# Escherichia coli rbfA (30S ribosome-binding factor)

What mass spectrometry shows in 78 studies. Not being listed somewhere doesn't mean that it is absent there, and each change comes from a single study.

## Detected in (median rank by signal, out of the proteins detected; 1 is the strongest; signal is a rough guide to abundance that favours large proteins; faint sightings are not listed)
cultured cells (Escherichia coli with Escherichia virus T7)	no. 380 of 2700 (1 study)
cultured cells (Escherichia coli with Escherichia phage hildybeyeler)	no. 380 of 2400 (1 study)
cultured cells	no. 450 of 1700 (66 studies, middle half 370 to 580)
biofilm	no. 590 of 2100 (2 studies, 360 to 820)
cultured cells (Escherichia coli with Eggerthella lenta)	no. 540 of 1300 (1 study)
cultured cells (Escherichia coli with Piromyces finnis)	no. 680 of 1600 (1 study)
adhered cells	no. 650 of 1000 (1 study)

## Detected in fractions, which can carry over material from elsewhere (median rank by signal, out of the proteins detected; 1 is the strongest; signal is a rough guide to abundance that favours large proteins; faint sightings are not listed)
cultured cells, 30S ribosomal particles	no. 38 of 1000 (1 study)
cultured cells, 20S particles	no. 110 of 1100 (1 study)
cultured cells, 40S particles	no. 110 of 1000 (1 study)
cultured cells, ribosomes	no. 100 of 660 (1 study)
cultured cells, soluble high molecular weight fraction	no. 240 of 1800 (1 study)
cultured cells, membranes	no. 270 of 2000 (1 study)
cultured cells, membrane vesicles	no. 240 of 1500 (1 study)
cultured cells, membrane vesicles, gradient fraction 8	no. 280 of 2000 (1 study)
cultured cells, OOPS interphase	no. 220 of 1100 (1 study)
cultured cells, membrane vesicles, gradient fraction 7	no. 300 of 2000 (1 study)
cultured cells, insoluble fraction	no. 310 of 2100 (1 study)
cultured cells, membrane vesicles, gradient fraction 11	no. 310 of 1900 (1 study)
cultured cells, 50S ribosomal particles	no. 210 of 860 (1 study)
cultured cells, membrane vesicles, gradient fraction 6	no. 320 of 2000 (1 study)
cultured cells, soluble fraction	no. 340 of 2100 (1 study)
cultured cells, membrane vesicles, gradient fraction 5	no. 410 of 2000 (1 study)
cultured cells, membrane vesicles, gradient fraction 4	no. 500 of 2000 (1 study)
cultured cells, membrane vesicles, gradient fraction 3	no. 460 of 1600 (1 study)

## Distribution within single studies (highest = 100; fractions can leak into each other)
fractions of cultured cells: Tris/Triton X-100-soluble fraction 100, Tris-soluble fraction 46, Tris/SDS-soluble fraction 29

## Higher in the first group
editing-deficient IleRS vs wild-type IleRS, both with clpB deletion and norvaline added — Escherichia coli K-12 cells — 1.6x (n=4)
valine added vs no addition, editing-deficient IleRS with clpB deletion — Escherichia coli K-12 cells — 1.6x (n=4)
norvaline added vs no addition, editing-deficient IleRS with clpB deletion — Escherichia coli K-12 cells — 1.6x (n=4)
90 min outgrowth vs stationary phase (0 min) — Escherichia coli K-12 cells growing in LB — 3x (n=2)
rpoB H526Y mutant vs wild type — Escherichia coli MG1655 cultures grown to mid-log phase — 3.3x (n=3)
40S particles vs 50S particles, both in rneΔMTS strain — 40S particles from sucrose gradients of Escherichia coli K-12 cells vs 50S ribosomal particles from sucrose gradients of Escherichia coli K-12 cells — 3.8x (n=4)
nitroxoline-resistant mutant M10 vs wild type — Escherichia coli ATCC 25922 grown to early stationary phase in Mueller-Hinton broth — 1.5x (n=4)
mnmA deletion vs wild type — Escherichia coli BW25113 cells grown anaerobically in LB with nitrate — 1.6x (n=3)
EPEC-2 infection (2 h) vs uninfected — human SNU-C5 colorectal cancer cells — 27x (n=2)
EPEC-1 TirAA infection (2 h) vs uninfected — human SNU-C5 colorectal cancer cells — 40x (n=2)

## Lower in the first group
periplasmic hGH production (DsbA signal peptide) vs empty vector — Escherichia coli W3110 Δrha cells carrying a rhamnose-inducible expression vector, grown in LB — 1.8x (n=3)
periplasmic hGH production (OmpA signal peptide) vs empty vector — Escherichia coli W3110 Δrha cells carrying a rhamnose-inducible expression vector, grown in LB — 2.3x (n=3)
20S particles vs 30S particles, both in rneΔMTS strain — 20S particles from sucrose gradients of Escherichia coli K-12 cells vs 30S ribosomal particles from sucrose gradients of Escherichia coli K-12 cells — 7x (n=3)
RNase digestion vs no RNase — OOPS interphase (protein-RNA adducts) from UV-cross-linked Escherichia coli cells — 2x (n=4)
hfq deletion vs wild type — Escherichia coli K-12 MG1655 cells grown in Gutnick minimal medium and nitrogen-starved for 24 h — 1.3x (n=3)
5x rnpA49 amplification vs rnpA49 parent, both at 30 C — Escherichia coli K-12 MG1655 cultures — 1.5x (n=2)
5x rnpA49 amplification vs rnpA49 parent, both at 40 C — Escherichia coli K-12 MG1655 cultures — 2.5x (n=2)

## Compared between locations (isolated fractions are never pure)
Tris/Triton X-100-soluble fraction vs Tris-soluble fraction — Escherichia coli K-12 MG1655 cells grown in LB to early stationary phase — 3.3x higher (n=3)
Tris/SDS-soluble fraction vs Tris-soluble fraction — Escherichia coli K-12 MG1655 cells grown in LB to early stationary phase — 1.5x lower (n=3)
outer membrane vesicles vs parent whole bacteria — Escherichia coli cultured cells — 12x higher (n=3)